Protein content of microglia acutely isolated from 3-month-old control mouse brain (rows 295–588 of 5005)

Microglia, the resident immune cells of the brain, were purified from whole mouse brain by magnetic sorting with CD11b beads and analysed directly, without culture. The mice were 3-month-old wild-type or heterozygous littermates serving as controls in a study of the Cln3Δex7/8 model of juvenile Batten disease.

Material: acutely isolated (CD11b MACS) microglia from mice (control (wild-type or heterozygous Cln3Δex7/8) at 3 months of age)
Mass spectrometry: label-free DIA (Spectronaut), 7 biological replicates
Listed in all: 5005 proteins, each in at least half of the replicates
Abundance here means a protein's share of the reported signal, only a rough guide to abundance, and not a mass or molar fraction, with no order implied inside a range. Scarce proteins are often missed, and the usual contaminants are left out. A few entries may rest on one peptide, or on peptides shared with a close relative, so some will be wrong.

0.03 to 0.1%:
Abca9 ATP-binding cassette sub-family A member 9
Abi3 ABI gene family member 3
Acadl Long-chain specific acyl-CoA dehydrogenase, mitochondrial
Acadm Medium-chain specific acyl-CoA dehydrogenase, mitochondrial
Acads Short-chain specific acyl-CoA dehydrogenase, mitochondrial
Acat1 Acetyl-CoA acetyltransferase, mitochondrial
Actn4 Alpha-actinin-4
Adh5 Alcohol dehydrogenase class-3
Afg2a ATPase family gene 2 protein homolog A
Ahcy Adenosylhomocysteinase
Ak1 Adenylate kinase isoenzyme 1
Akr1b7 Aldo-keto reductase family 1 member B7
Aldh2 Aldehyde dehydrogenase, mitochondrial
Aldh9a1 4-trimethylaminobutyraldehyde dehydrogenase
Amph Amphiphysin
Anp32b Acidic leucine-rich nuclear phosphoprotein 32 family member B
Anxa6 Annexin A6
Ap1b1 AP-1 complex subunit beta-1
Ap2a1 AP-2 complex subunit alpha-1
Ap2m1 AP-2 complex subunit mu
Api5 Apoptosis inhibitor 5
Arf4 ADP-ribosylation factor 4
Arhgdib Rho GDP-dissociation inhibitor 2
Arl8a ADP-ribosylation factor-like protein 8A
Arpc2 Actin-related protein 2/3 complex subunit 2
Arsa Arylsulfatase A
Atp1a2 Sodium/potassium-transporting ATPase subunit alpha-2
Atp1a3 Sodium/potassium-transporting ATPase subunit alpha-3
Atp2a2 Sarcoplasmic/endoplasmic reticulum calcium ATPase 2
Atp5f1c ATP synthase F(1) complex subunit gamma, mitochondrial
Atp5f1e ATP synthase F(1) complex subunit epsilon, mitochondrial
Atp5if1 ATPase inhibitor, mitochondrial
Atp5me ATP synthase F(0) complex subunit e, mitochondrial
Atp5mg ATP synthase F(0) complex subunit g, mitochondrial
Atp5pb ATP synthase peripheral stalk subunit b, mitochondrial
Atp5po ATP synthase peripheral stalk subunit OSCP, mitochondrial
Atp6v1a V-type proton ATPase catalytic subunit A
Atp6v1b2 V-type proton ATPase subunit B, brain isoform
Blvra Biliverdin reductase A
Blvrb Flavin reductase (NADPH)
C1qb Complement C1q subcomponent subunit B
Calm1 Calmodulin
Cand1 Cullin-associated NEDD8-dissociated protein 1
Capg Macrophage-capping protein
Cbr1 Carbonyl reductase [NADPH] 1
Cbx1 Chromobox protein homolog 1
Cct2 T-complex protein 1 subunit beta
Cct4 T-complex protein 1 subunit delta
Cct8 T-complex protein 1 subunit theta
Cd68 Macrosialin
Cmas N-acylneuraminate cytidylyltransferase
Cmpk1 UMP-CMP kinase
Cnp 2',3'-cyclic-nucleotide 3'-phosphodiesterase
Comt Catechol O-methyltransferase
Cse1l Exportin-2
Ctbp1 C-terminal-binding protein 1
Ctbp2 C-terminal-binding protein 2
Ctsa Lysosomal protective protein
Ctsf Cathepsin F
Cyb5a Cytochrome b5
Cyc1 Cytochrome c1, heme protein, mitochondrial
Cycs Cytochrome c, somatic
Dcps m7GpppX diphosphatase
Ddost Dolichyl-diphosphooligosaccharide--protein glycosyltransferase 48 kDa subunit
Ddx1 ATP-dependent RNA helicase DDX1
Ddx5 Probable ATP-dependent RNA helicase DDX5
Dek Protein DEK
Dhx15 ATP-dependent RNA helicase DHX15
Dhx9 ATP-dependent RNA helicase A
Dld Dihydrolipoyl dehydrogenase, mitochondrial
Dlst Dihydrolipoyllysine-residue succinyltransferase component of 2-oxoglutarate dehydrogenase complex, mitochondrial
Dnm2 Dynamin-2
Dnm3 Dynamin-3
Dock2 Dedicator of cytokinesis protein 2
Dpp7 Dipeptidyl peptidase 2
Echs1 Enoyl-CoA hydratase, mitochondrial
Eef1b Elongation factor 1-beta
Eif2s1 Eukaryotic translation initiation factor 2 subunit 1
Elavl1 ELAV-like protein 1
Elmo1 Engulfment and cell motility protein 1
Entpd1 Ectonucleoside triphosphate diphosphohydrolase 1
Esd S-formylglutathione hydrolase
Etfa Electron transfer flavoprotein subunit alpha, mitochondrial
Etfb Electron transfer flavoprotein subunit beta
Fbl rRNA 2'-O-methyltransferase fibrillarin
Fcer1g High affinity immunoglobulin epsilon receptor subunit gamma
Fermt3 Fermitin family homolog 3
Fkbp2 Peptidyl-prolyl cis-trans isomerase FKBP2
Fubp1 Far upstream element-binding protein 1
G6pdx Glucose-6-phosphate 1-dehydrogenase X
Ganab Neutral alpha-glucosidase AB
Gatd3 Glutamine amidotransferase-like class 1 domain-containing protein 3, mitochondrial
Gclm Glutamate--cysteine ligase regulatory subunit
Glod4 Glyoxalase domain-containing protein 4
Gmfb Glia maturation factor beta
Gnb2 Guanine nucleotide-binding protein G(I)/G(S)/G(T) subunit beta-2
Gnpda1 Glucosamine-6-phosphate deaminase 1
Gns N-acetylglucosamine-6-sulfatase
Got1 Aspartate aminotransferase, cytoplasmic
Gpi Glucose-6-phosphate isomerase
Grb2 Growth factor receptor-bound protein 2
Gsto1 Glutathione S-transferase omega-1
Gstp1 Glutathione S-transferase P 1
H1-1 Histone H1.1
Hdgf Hepatoma-derived growth factor
Heatr5b HEAT repeat-containing protein 5B
Hexa Beta-hexosaminidase subunit alpha
Hk1 Hexokinase-1
Hk2 Hexokinase-2
Hk3 Hexokinase-3
Hmgb2 High mobility group protein B2
Hmgn2 Non-histone chromosomal protein HMG-17
Hnrnph2 Heterogeneous nuclear ribonucleoprotein H2
Hnrnpul1 Heterogeneous nuclear ribonucleoprotein U-like protein 1
Hnrnpul2 Heterogeneous nuclear ribonucleoprotein U-like protein 2
Hpgds Hematopoietic prostaglandin D synthase
Hsd17b10 3-hydroxyacyl-CoA dehydrogenase type-2
Hsd17b11 Estradiol 17-beta-dehydrogenase 11
Hsd17b4 Peroxisomal multifunctional enzyme type 2
Hspa4 Heat shock 70 kDa protein 4
Hspa9 Stress-70 protein, mitochondrial
Idh3a Isocitrate dehydrogenase [NAD] subunit alpha, mitochondrial
Impa1 Inositol monophosphatase 1
Itgam Integrin alpha-M
Itgb2 Integrin beta-2
Kctd16 BTB/POZ domain-containing protein KCTD16
Kpna3 Importin subunit alpha-4
Kpnb1 Importin subunit beta-1
Lamp1 Lysosome-associated membrane glycoprotein 1
Lbr Delta(14)-sterol reductase LBR
Lsm3 U6 snRNA-associated Sm-like protein LSm3
Lsm8 U6 snRNA-associated Sm-like protein LSm8
Lsp1 Lymphocyte-specific protein 1
Lta4h Leukotriene A-4 hydrolase
M6pr Cation-dependent mannose-6-phosphate receptor
Mapk1 Mitogen-activated protein kinase 1
Mapre1 Microtubule-associated protein RP/EB family member 1
Mob1a MOB kinase activator 1A
Mtarc2 Mitochondrial amidoxime reducing component 2
Mtdh Protein LYRIC
Myh9 Myosin-9
Myl6 Myosin light polypeptide 6
Naga Alpha-N-acetylgalactosaminidase
Nars1 Asparagine--tRNA ligase, cytoplasmic
Naxe NAD(P)H-hydrate epimerase
Ncf1 Neutrophil cytosol factor 1
Ncf2 Neutrophil cytosol factor 2
Ndufs1 NADH-ubiquinone oxidoreductase 75 kDa subunit, mitochondrial
Nedd8 Ubiquitin-like protein NEDD8
Ngp Neutrophilic granule protein
Npl N-acetylneuraminate lyase
Nucks1 Nuclear ubiquitous casein and cyclin-dependent kinase substrate 1
Nutf2 Nuclear transport factor 2
Otulinl Inactive ubiquitin thioesterase OTULINL
Oxct1 Succinyl-CoA:3-ketoacid coenzyme A transferase 1, mitochondrial
Pabpc1 Polyadenylate-binding protein 1
Pdha1 Pyruvate dehydrogenase E1 component subunit alpha, somatic form, mitochondrial
Pdhb Pyruvate dehydrogenase E1 component subunit beta, mitochondrial
Pea15 Astrocytic phosphoprotein PEA-15
Pgam2 Phosphoglycerate mutase 2
Pgls 6-phosphogluconolactonase
Pgm2 Phosphopentomutase
Phb1 Prohibitin 1
Phb2 Prohibitin-2
Phgdh D-3-phosphoglycerate dehydrogenase
Phpt1 14 kDa phosphohistidine phosphatase
Phyhd1 Phytanoyl-CoA dioxygenase domain-containing protein 1
Picalm Phosphatidylinositol-binding clathrin assembly protein
Pip4k2a Phosphatidylinositol 5-phosphate 4-kinase type-2 alpha
Pitpna Phosphatidylinositol transfer protein alpha isoform
Pon3 Serum paraoxonase/lactonase 3
Ppp1ca Serine/threonine-protein phosphatase PP1-alpha catalytic subunit
Ppp1r7 Protein phosphatase 1 regulatory subunit 7
Ppp2ca Serine/threonine-protein phosphatase 2A catalytic subunit alpha isoform
Ppp2r1a Serine/threonine-protein phosphatase 2A 65 kDa regulatory subunit A alpha isoform
Ppp3ca Protein phosphatase 3 catalytic subunit alpha
Prdx3 Thioredoxin-dependent peroxide reductase, mitochondrial
Prdx4 Peroxiredoxin-4
Prdx6 Peroxiredoxin-6
Prpf8 Pre-mRNA-processing-splicing factor 8
Psma2 Proteasome subunit alpha type-2
Psma3 Proteasome subunit alpha type-3
Psma4 Proteasome subunit alpha type-4
Psma5 Proteasome subunit alpha type-5
Psma6 Proteasome subunit alpha type-6
Psma7 Proteasome subunit alpha type-7
Psmb1 Proteasome subunit beta type-1
Psmb10 Proteasome subunit beta type-10
Psmb2 Proteasome subunit beta type-2
Psmb3 Proteasome subunit beta type-3
Psmb4 Proteasome subunit beta type-4
Psmb8 Proteasome subunit beta type-8
Psme2 Proteasome activator complex subunit 2
Ptges3 Prostaglandin E synthase 3
Pura Transcriptional activator protein Pur-alpha
Purb Transcriptional regulator protein Pur-beta
Pycard Apoptosis-associated speck-like protein containing a CARD
Qki KH domain-containing RNA-binding protein QKI
Rab6b Ras-related protein Rab-6B
Rabl6 Rab-like protein 6
Rac2 Ras-related C3 botulinum toxin substrate 2
Rack1 Small ribosomal subunit protein RACK1
Raly RNA-binding protein Raly
Rnpep Aminopeptidase B
Rpl10 Large ribosomal subunit protein uL16
Rpl11 Large ribosomal subunit protein uL5
Rpl13a Large ribosomal subunit protein uL13
Rpl15 Large ribosomal subunit protein eL15
Rpl18a Large ribosomal subunit protein eL20
Rpl19 Large ribosomal subunit protein eL19
Rpl23a Large ribosomal subunit protein uL23
Rpl24 Large ribosomal subunit protein eL24
Rpl28 Large ribosomal subunit protein eL28
Rpl29 Large ribosomal subunit protein eL29
Rpl3 Large ribosomal subunit protein uL3
Rpl30 Large ribosomal subunit protein eL30
Rpl31 Large ribosomal subunit protein eL31
Rpl32 Large ribosomal subunit protein eL32
Rpl34 Large ribosomal subunit protein eL34
Rpl35 Large ribosomal subunit protein uL29
Rpl35a Large ribosomal subunit protein eL33
Rpl38 Large ribosomal subunit protein eL38
Rpl5 Large ribosomal subunit protein uL18
Rplp0 Large ribosomal subunit protein uL10
Rplp1 Large ribosomal subunit protein P1
Rplp2 Large ribosomal subunit protein P2
Rpn2 Dolichyl-diphosphooligosaccharide--protein glycosyltransferase subunit 2
Rps10 Small ribosomal subunit protein eS10
Rps14 Small ribosomal subunit protein uS11
Rps19 Small ribosomal subunit protein eS19
Rps20 Small ribosomal subunit protein uS10
Rps21 Small ribosomal subunit protein eS21
Rps26 Small ribosomal subunit protein eS26
Rps27l Small ribosomal subunit protein eS27-like
Rps3a Small ribosomal subunit protein eS1
Rps6 Small ribosomal subunit protein eS6
Rps8 Small ribosomal subunit protein eS8
Rsu1 Ras suppressor protein 1
Rtn1 Reticulon-1
Rtn3 Reticulon-3
Samhd1 Deoxynucleoside triphosphate triphosphohydrolase SAMHD1
Sarnp SAP domain-containing ribonucleoprotein
Scp2 Sterol carrier protein 2
Sdha Succinate dehydrogenase [ubiquinone] flavoprotein subunit, mitochondrial
Sdhb Succinate dehydrogenase [ubiquinone] iron-sulfur subunit, mitochondrial
Serbp1 SERPINE1 mRNA-binding protein 1
Set Protein SET
Sf3b1 Splicing factor 3B subunit 1
Slc3a2 Amino acid transporter heavy chain SLC3A2
Smap2 Stromal membrane-associated protein 2
Snd1 Staphylococcal nuclease domain-containing protein 1
Snrnp70 U1 small nuclear ribonucleoprotein 70 kDa
Snrpa U1 small nuclear ribonucleoprotein A
Snu13 NHP2-like protein 1
Snx12 Sorting nexin-12
Snx2 Sorting nexin-2
Snx5 Sorting nexin-5
Sod1 Superoxide dismutase [Cu-Zn]
Sqor Sulfide:quinone oxidoreductase, mitochondrial
Srrt Serrate RNA effector molecule homolog
Srsf4 Serine/arginine-rich splicing factor 4
Srsf7 Serine/arginine-rich splicing factor 7
Ssb Lupus La protein homolog
Stip1 Stress-induced-phosphoprotein 1
Sucla2 Succinate--CoA ligase [ADP-forming] subunit beta, mitochondrial
Sumo2 Small ubiquitin-related modifier 2
Syncrip Heterogeneous nuclear ribonucleoprotein Q
Syngr1 Synaptogyrin-1
Sypl1 Synaptophysin-like protein 1
Tcea1 Transcription elongation factor A protein 1
Tcp1 T-complex protein 1 subunit alpha
Tecr Very-long-chain enoyl-CoA reductase
Tln1 Talin-1
Tmem119 Transmembrane protein 119
Tpd52 Tumor protein D52
Tubb6 Tubulin beta-6 chain
Twf2 Twinfilin-2
Txn Thioredoxin
U2af1 Splicing factor U2AF 35 kDa subunit
U2af2 Splicing factor U2AF 65 kDa subunit
Uba1 Ubiquitin-like modifier-activating enzyme 1
Uba2 SUMO-activating enzyme subunit 2
Ube2d3 Ubiquitin-conjugating enzyme E2 D3
Ube2i SUMO-conjugating enzyme UBC9
Ube2l3 Ubiquitin-conjugating enzyme E2 L3
Ube2n Ubiquitin-conjugating enzyme E2 N
Ugt1a7 UDP-glucuronosyltransferase 1A7
Uqcrc1 Cytochrome b-c1 complex subunit 1, mitochondrial
Uqcrc2 Cytochrome b-c1 complex subunit 2, mitochondrial
Usp5 Ubiquitin carboxyl-terminal hydrolase 5
Vav1 Proto-oncogene vav
Vps35 Vacuolar protein sorting-associated protein 35
Vwa5a von Willebrand factor A domain-containing protein 5A
Znf706 Zinc finger protein 706